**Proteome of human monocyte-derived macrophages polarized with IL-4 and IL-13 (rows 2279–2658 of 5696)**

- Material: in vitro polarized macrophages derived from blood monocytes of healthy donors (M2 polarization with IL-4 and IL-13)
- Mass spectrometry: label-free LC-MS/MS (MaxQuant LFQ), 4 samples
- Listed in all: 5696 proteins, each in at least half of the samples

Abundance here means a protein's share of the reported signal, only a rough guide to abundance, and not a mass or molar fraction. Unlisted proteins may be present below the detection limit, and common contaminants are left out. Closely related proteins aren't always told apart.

- TUBA4A (Tubulin alpha-4A chain)  36 ppm
- STX11 (Syntaxin-11)  36 ppm
- RPS4Y1 (Small ribosomal subunit protein eS4, Y isoform 1)  36 ppm
- PREB (Guanine nucleotide-exchange factor SEC12)  36 ppm
- TXN2 (Thioredoxin, mitochondrial)  36 ppm
- PPP3R1 (Calcineurin subunit B type 1)  36 ppm
- ARL3 (ADP-ribosylation factor-like protein 3)  36 ppm
- PLRG1 (Pleiotropic regulator 1)  36 ppm
- RTCA (RNA 3'-terminal phosphate cyclase)  36 ppm
- AKR1C1/AKR1C2 (Aldo-keto reductase family 1 member C1)  36 ppm
- MFN2 (Mitofusin-2)  36 ppm
- PIK3CG (Phosphatidylinositol 4,5-bisphosphate 3-kinase catalytic subunit gamma isoform)  36 ppm
- TIMM13 (Mitochondrial import inner membrane translocase subunit Tim13)  36 ppm
- COA3 (Cytochrome c oxidase assembly factor 3 homolog, mitochondrial)  36 ppm
- RAB5B (Ras-related protein Rab-5B)  36 ppm
- CAMK1D (Calcium/calmodulin-dependent protein kinase type 1D)  36 ppm
- PDLIM2 (PDZ and LIM domain protein 2)  36 ppm
- HOOK3 (Protein Hook homolog 3)  36 ppm
- HS2ST1 (Heparan sulfate 2-O-sulfotransferase 1)  36 ppm
- PANK4 (4'-phosphopantetheine phosphatase)  36 ppm
- NDUFS4 (NADH dehydrogenase [ubiquinone] iron-sulfur protein 4, mitochondrial)  36 ppm
- SLC30A7 (Zinc transporter 7)  36 ppm
- TMEM63A (Mechanosensitive cation channel TMEM63A)  36 ppm
- CD38 (ADP-ribosyl cyclase/cyclic ADP-ribose hydrolase 1)  35 ppm
- IFIT1 (Antiviral innate immune response effector IFIT1)  35 ppm
- NDUFA5 (NADH dehydrogenase [ubiquinone] 1 alpha subcomplex subunit 5)  35 ppm
- MMUT (Methylmalonyl-CoA mutase, mitochondrial)  35 ppm
- ENSA (Alpha-endosulfine)  35 ppm
- PPFIA1 (Liprin-alpha-1)  35 ppm
- ITCH (E3 ubiquitin-protein ligase Itchy homolog)  35 ppm
- WNK1 (Serine/threonine-protein kinase WNK1)  35 ppm
- MVK (Mevalonate kinase)  35 ppm
- SORBS3 (Vinexin)  35 ppm
- FARSA (Phenylalanine--tRNA ligase alpha subunit)  35 ppm
- COX17 (Cytochrome c oxidase copper chaperone)  35 ppm
- NUDT16 (U8 snoRNA-decapping enzyme)  35 ppm
- SNCA (Alpha-synuclein)  35 ppm
- STAU1 (Double-stranded RNA-binding protein Staufen homolog 1)  35 ppm
- VPS36 (Vacuolar protein-sorting-associated protein 36)  35 ppm
- NUP54 (Nucleoporin p54)  35 ppm
- GALNT1 (Polypeptide N-acetylgalactosaminyltransferase 1)  35 ppm
- PAFAH1B3 (Platelet-activating factor acetylhydrolase IB subunit alpha1)  35 ppm
- ABCF2 (ATP-binding cassette sub-family F member 2)  35 ppm
- ARHGAP26 (Rho GTPase-activating protein 26)  35 ppm
- ASL (Argininosuccinate lyase)  35 ppm
- ATP5MK (ATP synthase F(0) complex subunit k, mitochondrial)  35 ppm
- ETV6 (Transcription factor ETV6)  35 ppm
- PCNA (Proliferating cell nuclear antigen)  35 ppm
- RIN3 (Ras and Rab interactor 3)  35 ppm
- SEC61B (Protein transport protein Sec61 subunit beta)  34 ppm
- VPS26B (Vacuolar protein sorting-associated protein 26B)  34 ppm
- PUDP (Pseudouridine-5'-phosphatase)  34 ppm
- PEX11B (Peroxisomal membrane protein 11B)  34 ppm
- STX5 (Syntaxin-5)  34 ppm
- ENPP4 (Bis(5'-adenosyl)-triphosphatase ENPP4)  34 ppm
- TIPRL (TIP41-like protein)  34 ppm
- ATP2A3 (Sarcoplasmic/endoplasmic reticulum calcium ATPase 3)  34 ppm
- MINK1 (Misshapen-like kinase 1)  34 ppm
- NME3 (Nucleoside diphosphate kinase 3)  34 ppm
- GLTP (Glycolipid transfer protein)  34 ppm
- RPRD1B (Regulation of nuclear pre-mRNA domain-containing protein 1B)  34 ppm
- RBBP9 (Serine hydrolase RBBP9)  34 ppm
- VMA22 (Vacuolar ATPase assembly protein VMA22)  34 ppm
- CTNNBL1 (Beta-catenin-like protein 1)  34 ppm
- PFDN1 (Prefoldin subunit 1)  34 ppm
- KRAS (GTPase KRas)  34 ppm
- FES (Tyrosine-protein kinase Fes/Fps)  34 ppm
- FCGR2A (Low affinity immunoglobulin gamma Fc region receptor II-a)  34 ppm
- HNRNPLL (Heterogeneous nuclear ribonucleoprotein L-like)  34 ppm
- NUP160 (Nuclear pore complex protein Nup160)  34 ppm
- MYBBP1A (Myb-binding protein 1A)  34 ppm
- DGLUCY (D-glutamate cyclase, mitochondrial)  34 ppm, detected in 3 of 4
- AP1G2 (AP-1 complex subunit gamma-like 2)  34 ppm
- PHF5A (PHD finger-like domain-containing protein 5A)  34 ppm
- NRBP1 (Nuclear receptor-binding protein)  34 ppm
- ARHGAP10 (Rho GTPase-activating protein 10)  34 ppm
- PPP6R3 (Serine/threonine-protein phosphatase 6 regulatory subunit 3)  34 ppm
- SF3B4 (Splicing factor 3B subunit 4)  34 ppm
- CBL (E3 ubiquitin-protein ligase CBL)  34 ppm
- TBC1D22A (TBC1 domain family member 22A)  34 ppm
- EPB41 (Protein 4.1)  34 ppm
- USP24 (Ubiquitin carboxyl-terminal hydrolase 24)  33 ppm
- OSBPL3 (Oxysterol-binding protein-related protein 3)  33 ppm
- CLPX (ATP-dependent clpX-like chaperone, mitochondrial)  33 ppm
- VPS28 (Vacuolar protein sorting-associated protein 28 homolog)  33 ppm
- COPS5 (COP9 signalosome complex subunit 5)  33 ppm
- VTI1B (Vesicle transport through interaction with t-SNAREs homolog 1B)  33 ppm
- MARK2 (Serine/threonine-protein kinase MARK2)  33 ppm
- SKIC2 (Superkiller complex protein 2)  33 ppm
- TBC1D5 (TBC1 domain family member 5)  33 ppm
- GCLM (Glutamate--cysteine ligase regulatory subunit)  33 ppm
- MRI1 (Methylthioribose-1-phosphate isomerase)  33 ppm
- EIF2B2 (Translation initiation factor eIF2B subunit beta)  33 ppm
- AIFM2 (Ferroptosis suppressor protein 1)  33 ppm
- CD200R1 (Cell surface glycoprotein CD200 receptor 1)  33 ppm
- MRE11 (Double-strand break repair protein MRE11)  33 ppm
- SMG1 (Serine/threonine-protein kinase SMG1)  33 ppm
- MIA2 (Melanoma inhibitory activity protein 2)  33 ppm
- SLC4A2 (Anion exchange protein 2)  33 ppm
- CLN6 (Ceroid-lipofuscinosis neuronal protein 6)  33 ppm
- UBE2K (Ubiquitin-conjugating enzyme E2 K)  33 ppm
- SPG11 (Spatacsin)  33 ppm
- RANBP3 (Ran-binding protein 3)  33 ppm
- GIT1 (ARF GTPase-activating protein GIT1)  33 ppm
- SF3B6 (Splicing factor 3B subunit 6)  33 ppm
- VBP1 (Prefoldin subunit 3)  33 ppm
- PRPF4 (U4/U6 small nuclear ribonucleoprotein Prp4)  33 ppm
- VPS33B (Vacuolar protein sorting-associated protein 33B)  33 ppm
- EFL1 (Elongation factor-like GTPase 1)  33 ppm
- STING1 (Stimulator of interferon genes protein)  33 ppm
- HMGN2 (Non-histone chromosomal protein HMG-17)  33 ppm
- TLR2 (Toll-like receptor 2)  33 ppm
- TRAPPC12 (Trafficking protein particle complex subunit 12)  33 ppm
- DENND10/DENND10P1 (DENN domain-containing protein 10)  33 ppm
- CST3 (Cystatin-C)  33 ppm
- POLDIP3 (Polymerase delta-interacting protein 3)  33 ppm
- SRSF10 (Serine/arginine-rich splicing factor 10)  32 ppm
- RASAL2 (Ras GTPase-activating protein nGAP)  32 ppm
- TOR1B (Torsin-1B)  32 ppm
- SETD3 (Actin-histidine N-methyltransferase)  32 ppm
- UNC13D (Protein unc-13 homolog D)  32 ppm
- PRKAA1 (5'-AMP-activated protein kinase catalytic subunit alpha-1)  32 ppm
- ASMTL (Probable bifunctional dTTP/UTP pyrophosphatase/methyltransferase protein)  32 ppm
- SLTM (SAFB-like transcription modulator)  32 ppm
- RIPK2 (Receptor-interacting serine/threonine-protein kinase 2)  32 ppm
- NHLRC3 (NHL repeat-containing protein 3)  32 ppm
- CPSF2 (Cleavage and polyadenylation specificity factor subunit 2)  32 ppm
- LHPP (Phospholysine phosphohistidine inorganic pyrophosphate phosphatase)  32 ppm
- PPP5C (Serine/threonine-protein phosphatase 5)  32 ppm
- MYG1 (MYG1 exonuclease)  32 ppm
- ADRM1 (Proteasomal ubiquitin receptor ADRM1)  32 ppm
- MED17 (Mediator of RNA polymerase II transcription subunit 17)  32 ppm
- KIAA2013 (Uncharacterized protein KIAA2013)  32 ppm
- INPPL1 (Phosphatidylinositol 3,4,5-trisphosphate 5-phosphatase 2)  32 ppm
- NOP2 (28S rRNA (cytosine(4447)-C(5))-methyltransferase)  32 ppm
- CMAS (N-acylneuraminate cytidylyltransferase)  32 ppm
- AP1S2 (AP-1 complex subunit sigma-2)  32 ppm
- CD4 (T-cell surface glycoprotein CD4)  32 ppm
- ACSS2 (Acetyl-coenzyme A synthetase, cytoplasmic)  32 ppm
- ARHGEF10L (Rho guanine nucleotide exchange factor 10-like protein)  32 ppm
- NUFIP2 (FMR1-interacting protein NUFIP2)  32 ppm
- SUPT5H (Transcription elongation factor SPT5)  32 ppm
- DICER1 (Endoribonuclease Dicer)  32 ppm
- UBA3 (NEDD8-activating enzyme E1 catalytic subunit)  32 ppm
- MYCBP2 (E3 ubiquitin-protein ligase MYCBP2)  32 ppm
- NUP85 (Nuclear pore complex protein Nup85)  32 ppm
- TOR1AIP2 (Torsin-1A-interacting protein 2)  32 ppm
- CHMP1B (Charged multivesicular body protein 1b)  32 ppm
- PRPS2 (Ribose-phosphate pyrophosphokinase 2)  32 ppm
- FAM162A (Protein FAM162A)  31 ppm
- USP47 (Ubiquitin carboxyl-terminal hydrolase 47)  31 ppm
- SYNE1  31 ppm
- MTM1 (Myotubularin)  31 ppm
- OXA1L (Mitochondrial inner membrane protein OXA1L)  31 ppm
- PCCA (Propionyl-CoA carboxylase alpha chain, mitochondrial)  31 ppm
- TSFM (Elongation factor Ts, mitochondrial)  31 ppm
- CLCC1 (Chloride channel CLIC-like protein 1)  31 ppm
- NINJ1 (Ninjurin-1)  31 ppm
- GSDMD (Gasdermin-D)  31 ppm
- ELMOD2 (ELMO domain-containing protein 2)  31 ppm
- ARFGAP2 (ADP-ribosylation factor GTPase-activating protein 2)  31 ppm
- GATD1 (Glutamine amidotransferase-like class 1 domain-containing protein 1)  31 ppm
- NUP107 (Nuclear pore complex protein Nup107)  31 ppm
- RABL6 (Rab-like protein 6)  31 ppm
- LNPK (Endoplasmic reticulum junction formation protein lunapark)  31 ppm
- GALC (Galactocerebrosidase)  31 ppm
- TFAM (Transcription factor A, mitochondrial)  31 ppm
- PGAM5 (Serine/threonine-protein phosphatase PGAM5, mitochondrial)  31 ppm
- PEX14 (Peroxisomal membrane protein PEX14)  31 ppm
- MTCH1 (Mitochondrial carrier homolog 1)  31 ppm
- SNX4 (Sorting nexin-4)  31 ppm
- KIF2A (Kinesin-like protein KIF2A)  31 ppm
- PARP10 (Protein mono-ADP-ribosyltransferase PARP10)  31 ppm
- SIRT2 (NAD-dependent protein deacetylase sirtuin-2)  31 ppm
- NDUFC2 (NADH dehydrogenase [ubiquinone] 1 subunit C2)  31 ppm
- TUBGCP2 (Gamma-tubulin complex component 2)  31 ppm
- UBE2F (NEDD8-conjugating enzyme UBE2F)  30 ppm
- ADAP1 (Arf-GAP with dual PH domain-containing protein 1)  30 ppm
- STX3 (Syntaxin-3)  30 ppm
- FAM91A1 (Protein FAM91A1)  30 ppm
- UFSP2 (Ufm1-specific protease 2)  30 ppm
- CR1 (Complement receptor type 1)  30 ppm
- ROCK2 (Rho-associated protein kinase 2)  30 ppm
- KPNA3 (Importin subunit alpha-4)  30 ppm
- CPQ (Carboxypeptidase Q)  30 ppm
- PTPN2 (Tyrosine-protein phosphatase non-receptor type 2)  30 ppm
- NECTIN2 (Nectin-2)  30 ppm
- DFFA (DNA fragmentation factor subunit alpha)  30 ppm
- PPIH (Peptidyl-prolyl cis-trans isomerase H)  30 ppm
- RAP2C (Ras-related protein Rap-2c)  30 ppm
- NXF1 (Nuclear RNA export factor 1)  30 ppm
- MRPS30 (Large ribosomal subunit protein mL65)  30 ppm
- SCO1 (Protein SCO1 homolog, mitochondrial)  30 ppm
- RNPS1 (RNA-binding protein with serine-rich domain 1)  30 ppm
- PTK2B (Protein-tyrosine kinase 2-beta)  30 ppm
- COASY (Bifunctional coenzyme A synthase)  30 ppm
- CERS2 (Ceramide synthase 2)  30 ppm
- STAM2 (Signal transducing adapter molecule 2)  30 ppm
- GABARAP (Gamma-aminobutyric acid receptor-associated protein)  30 ppm
- COX6A1 (Cytochrome c oxidase subunit 6A1, mitochondrial)  30 ppm
- ERBIN (Erbin)  30 ppm
- NTAN1 (Protein N-terminal asparagine amidohydrolase)  30 ppm
- USP8 (Ubiquitin carboxyl-terminal hydrolase 8)  30 ppm
- ALDH7A1 (Alpha-aminoadipic semialdehyde dehydrogenase)  30 ppm
- NDUFB11 (NADH dehydrogenase [ubiquinone] 1 beta subcomplex subunit 11, mitochondrial)  30 ppm
- PLA2G7 (Platelet-activating factor acetylhydrolase)  29 ppm
- STUB1 (E3 ubiquitin-protein ligase CHIP)  29 ppm
- PAK1 (Serine/threonine-protein kinase PAK 1)  29 ppm
- CPSF7 (Cleavage and polyadenylation specificity factor subunit 7)  29 ppm
- PAIP1 (Polyadenylate-binding protein-interacting protein 1)  29 ppm
- ISOC2 (Isochorismatase domain-containing protein 2)  29 ppm
- TXNDC9 (Thioredoxin domain-containing protein 9)  29 ppm
- ATG5 (Autophagy protein 5)  29 ppm
- CHMP3 (Charged multivesicular body protein 3)  29 ppm
- SPN (Leukosialin)  29 ppm
- SHPK (Sedoheptulokinase)  29 ppm
- WASHC3 (WASH complex subunit 3)  29 ppm
- SMARCA4 (SWI/SNF-related matrix-associated actin-dependent regulator of chromatin subfamily A member 4)  29 ppm
- MGST2 (Microsomal glutathione S-transferase 2)  29 ppm
- AP5Z1 (AP-5 complex subunit zeta-1)  29 ppm
- RAB3D (Ras-related protein Rab-3D)  29 ppm
- USP10 (Ubiquitin carboxyl-terminal hydrolase 10)  29 ppm
- MAP2K3 (Dual specificity mitogen-activated protein kinase kinase 3)  29 ppm
- GMDS (GDP-mannose 4,6 dehydratase)  29 ppm
- PALM2AKAP2 (PALM2-AKAP2 fusion protein)  29 ppm
- PTP4A2 (Protein tyrosine phosphatase type IVA 2)  29 ppm
- KMO (Kynurenine 3-monooxygenase)  29 ppm
- ACTR1B (Beta-centractin)  29 ppm
- MT-ATP8 (ATP synthase F(0) complex subunit 8)  29 ppm
- P3H1 (Prolyl 3-hydroxylase 1)  29 ppm
- EMC2 (ER membrane protein complex subunit 2)  28 ppm
- ELAC2 (Zinc phosphodiesterase ELAC protein 2)  28 ppm
- HDGFL2 (Hepatoma-derived growth factor-related protein 2)  28 ppm
- WASH3P/WASH2P/WASHC1 (Putative WAS protein family homolog 3)  28 ppm
- HDAC6 (Protein deacetylase HDAC6)  28 ppm
- SBDS (Ribosome maturation protein SBDS)  28 ppm
- UBASH3B (Ubiquitin-associated and SH3 domain-containing protein B)  28 ppm
- LSM3 (U6 snRNA-associated Sm-like protein LSm3)  28 ppm
- VPS53 (Vacuolar protein sorting-associated protein 53 homolog)  28 ppm
- ABHD6 (Monoacylglycerol lipase ABHD6)  28 ppm
- RIC8A (Chaperone Ric-8A)  28 ppm
- C1QA (Complement C1q subcomponent subunit A)  28 ppm
- LRSAM1 (E3 ubiquitin-protein ligase LRSAM1)  28 ppm
- CIAO2A (Cytosolic iron-sulfur assembly component 2A)  28 ppm
- NEU1 (Sialidase-1)  28 ppm
- ECHDC1 (Ethylmalonyl-CoA decarboxylase)  28 ppm
- SYNE2 (Nesprin-2)  28 ppm
- APOL3 (Apolipoprotein L3)  28 ppm
- LRCH1 (Leucine-rich repeat and calponin homology domain-containing protein 1)  28 ppm
- LYPLAL1 (Lysophospholipase-like protein 1)  28 ppm
- TOR3A (Torsin-3A)  28 ppm
- RRP12 (RRP12-like protein)  28 ppm
- FGD4 (FYVE, RhoGEF and PH domain-containing protein 4)  28 ppm
- MRPL15 (Large ribosomal subunit protein uL15m)  28 ppm
- BCAP29 (B-cell receptor-associated protein 29)  28 ppm
- BAIAP2 (BAR/IMD domain-containing adapter protein 2)  28 ppm
- TCOF1 (Treacle protein)  28 ppm
- YBX3 (Y-box-binding protein 3)  28 ppm
- FMNL2 (Formin-like protein 2)  28 ppm
- ARHGAP9 (Rho GTPase-activating protein 9)  28 ppm
- CHERP (Calcium homeostasis endoplasmic reticulum protein)  28 ppm
- TRIP11 (Thyroid receptor-interacting protein 11)  28 ppm
- NDUFV3 (NADH dehydrogenase [ubiquinone] flavoprotein 3, mitochondrial)  27 ppm
- F11R (Junctional adhesion molecule A)  27 ppm
- ELOVL1 (Very long chain fatty acid elongase 1)  27 ppm
- TOR1A (Torsin-1A)  27 ppm
- SYAP1 (Synapse-associated protein 1)  27 ppm
- MCMBP (Mini-chromosome maintenance complex-binding protein)  27 ppm
- NDUFA2 (NADH dehydrogenase [ubiquinone] 1 alpha subcomplex subunit 2)  27 ppm
- SNW1 (SNW domain-containing protein 1)  27 ppm
- PGGT1B (Geranylgeranyl transferase type-1 subunit beta)  27 ppm
- COMMD1 (COMM domain-containing protein 1)  27 ppm
- ARFGAP1 (ADP-ribosylation factor GTPase-activating protein 1)  27 ppm
- PPP4C (Serine/threonine-protein phosphatase 4 catalytic subunit)  27 ppm
- TMX2 (Thioredoxin-related transmembrane protein 2)  27 ppm
- APOBEC3C (DNA dC->dU-editing enzyme APOBEC-3C)  27 ppm
- NT5DC1 (5'-nucleotidase domain-containing protein 1)  27 ppm
- SERPINB8 (Serpin B8)  27 ppm
- TOMM22 (Mitochondrial import receptor subunit TOM22 homolog)  27 ppm
- ASPSCR1 (Tether containing UBX domain for GLUT4)  27 ppm
- ATP5IF1 (ATPase inhibitor, mitochondrial)  27 ppm
- PDIA5 (Protein disulfide-isomerase A5)  27 ppm
- HAAO (3-hydroxyanthranilate 3,4-dioxygenase)  27 ppm
- PPIP5K2 (Inositol hexakisphosphate and diphosphoinositol-pentakisphosphate kinase 2)  27 ppm
- CROCC (Rootletin)  27 ppm
- TCF25 (Ribosome quality control complex subunit TCF25)  27 ppm
- SYNJ1 (Synaptojanin-1)  27 ppm
- HCCS (Holocytochrome c-type synthase)  27 ppm
- MCU (Calcium uniporter protein, mitochondrial)  27 ppm
- WDR26 (WD repeat-containing protein 26)  27 ppm
- RRP1B (Ribosomal RNA processing protein 1 homolog B)  27 ppm
- NDUFB8 (NADH dehydrogenase [ubiquinone] 1 beta subcomplex subunit 8, mitochondrial)  27 ppm
- RBM12 (RNA-binding protein 12)  27 ppm
- TRA2A (Transformer-2 protein homolog alpha)  27 ppm
- PRXL2B (Prostamide/prostaglandin F synthase)  27 ppm
- PON2 (Serum paraoxonase/arylesterase 2)  27 ppm
- TMEM165 (Putative divalent cation/proton antiporter TMEM165)  27 ppm
- SLC12A9 (Solute carrier family 12 member 9)  27 ppm
- P2RX7 (P2X purinoceptor 7)  27 ppm
- NPEPL1 (Probable aminopeptidase NPEPL1)  27 ppm
- SDF4 (45 kDa calcium-binding protein)  27 ppm
- CHUK (Inhibitor of nuclear factor kappa-B kinase subunit alpha)  27 ppm
- ECI2 (Enoyl-CoA delta isomerase 2)  26 ppm
- ALOX5AP (Arachidonate 5-lipoxygenase-activating protein)  26 ppm
- PDHX (Pyruvate dehydrogenase protein X component, mitochondrial)  26 ppm
- CIRBP (Cold-inducible RNA-binding protein)  26 ppm
- PDS5B (Sister chromatid cohesion protein PDS5 homolog B)  26 ppm
- CC2D1B (Coiled-coil and C2 domain-containing protein 1B)  26 ppm
- ZC3H6 (Zinc finger CCCH domain-containing protein 6)  26 ppm
- GNE (Bifunctional UDP-N-acetylglucosamine 2-epimerase/N-acetylmannosamine kinase)  26 ppm
- BIN1 (Myc box-dependent-interacting protein 1)  26 ppm
- TRIP10 (Cdc42-interacting protein 4)  26 ppm
- IREB2 (Iron-responsive element-binding protein 2)  26 ppm
- ERI1 (3'-5' exoribonuclease 1)  26 ppm
- UQCR10 (Cytochrome b-c1 complex subunit 9)  26 ppm
- CSTF2T (Cleavage stimulation factor subunit 2 tau variant)  26 ppm
- ERC1 (ELKS/Rab6-interacting/CAST family member 1)  26 ppm
- EMC7 (Endoplasmic reticulum membrane protein complex subunit 7)  26 ppm
- UBL5 (Ubiquitin-like protein 5)  26 ppm
- HEBP2 (Heme-binding protein 2)  26 ppm
- ARHGAP31 (Rho GTPase-activating protein 31)  26 ppm
- PIP4P1 (Type 1 phosphatidylinositol 4,5-bisphosphate 4-phosphatase)  26 ppm
- MMAB (Corrinoid adenosyltransferase MMAB)  26 ppm
- ZFPL1 (Zinc finger protein-like 1)  26 ppm
- FNDC3B (Fibronectin type III domain-containing protein 3B)  26 ppm
- KIF1B (Kinesin-like protein KIF1B)  26 ppm
- AUP1 (Lipid droplet-regulating VLDL assembly factor AUP1)  26 ppm
- ETFDH (Electron transfer flavoprotein-ubiquinone oxidoreductase, mitochondrial)  26 ppm
- FADD (FAS-associated death domain protein)  26 ppm
- RBM22 (Pre-mRNA-splicing factor RBM22)  26 ppm
- GOLGA5 (Golgin subfamily A member 5)  26 ppm
- RABGGTB (Geranylgeranyl transferase type-2 subunit beta)  26 ppm
- QNG1 (Queuosine 5'-phosphate N-glycosylase/hydrolase)  26 ppm
- NFS1 (Cysteine desulfurase)  26 ppm
- GLYR1 (Cytokine-like nuclear factor N-PAC)  26 ppm
- PRPF3 (U4/U6 small nuclear ribonucleoprotein Prp3)  26 ppm
- ASCC3 (Activating signal cointegrator 1 complex subunit 3)  26 ppm
- RBM4/RBM4B (RNA-binding protein 4)  26 ppm
- AASDHPPT (L-aminoadipate-semialdehyde dehydrogenase-phosphopantetheinyl transferase)  26 ppm
- EMC8 (ER membrane protein complex subunit 8)  26 ppm
- ANKRD13A (Ankyrin repeat domain-containing protein 13A)  26 ppm
- DERL1 (Derlin-1)  26 ppm
- PURB (Transcriptional regulator protein Pur-beta)  26 ppm
- SMAD2/SMAD3 (Mothers against decapentaplegic homolog 2)  26 ppm
- MAVS (Mitochondrial antiviral-signaling protein)  26 ppm
- EIF2B4 (Translation initiation factor eIF2B subunit delta)  26 ppm
- UBE4A (Ubiquitin conjugation factor E4 A)  26 ppm
- ABCF3 (ATP-binding cassette sub-family F member 3)  26 ppm
- EFR3A (Protein EFR3 homolog A)  26 ppm
- PATL1 (Protein PAT1 homolog 1)  26 ppm
- FAM98B (Protein FAM98B)  25 ppm
- USP39 (Ubiquitin carboxyl-terminal hydrolase 39)  25 ppm
- RAB13 (Ras-related protein Rab-13)  25 ppm
- CTPS1 (CTP synthase 1)  25 ppm
- AKT1 (RAC-alpha serine/threonine-protein kinase)  25 ppm
- SF3B5 (Splicing factor 3B subunit 5)  25 ppm
- DCK (Deoxycytidine kinase)  25 ppm
- PTRH2 (Peptidyl-tRNA hydrolase 2, mitochondrial)  25 ppm
- CPSF3 (Cleavage and polyadenylation specificity factor subunit 3)  25 ppm
- CC2D1A (Coiled-coil and C2 domain-containing protein 1A)  25 ppm
- SLC29A3 (Equilibrative nucleoside transporter 3)  25 ppm
- ACSS1 (Acetyl-coenzyme A synthetase 2-like, mitochondrial)  25 ppm
- DHRS9 (Dehydrogenase/reductase SDR family member 9)  25 ppm
- ADISSP (Adipose-secreted signaling protein)  25 ppm
- RAD21 (Double-strand-break repair protein rad21 homolog)  25 ppm
- TREX1 (Three-prime repair exonuclease 1)  25 ppm
- MAPK13 (Mitogen-activated protein kinase 13)  25 ppm
- IRF2BP2 (Interferon regulatory factor 2-binding protein 2)  25 ppm
- APAF1 (Apoptotic protease-activating factor 1)  25 ppm
- GYS1 (Glycogen [starch] synthase, muscle)  25 ppm
- UBE2G2 (Ubiquitin-conjugating enzyme E2 G2)  25 ppm
- PPIL1 (Peptidyl-prolyl cis-trans isomerase-like 1)  25 ppm
- MON2 (Protein MON2 homolog)  25 ppm
- HSBP1 (Heat shock factor-binding protein 1)  25 ppm
- YIPF5 (Protein YIPF5)  25 ppm
- LXN (Latexin)  25 ppm
- FAM136A (Protein FAM136A)  25 ppm
- LRCH4 (Leucine-rich repeat and calponin homology domain-containing protein 4)  25 ppm
- SUMF1 (Formylglycine-generating enzyme)  25 ppm
- NBEAL2 (Neurobeachin-like protein 2)  25 ppm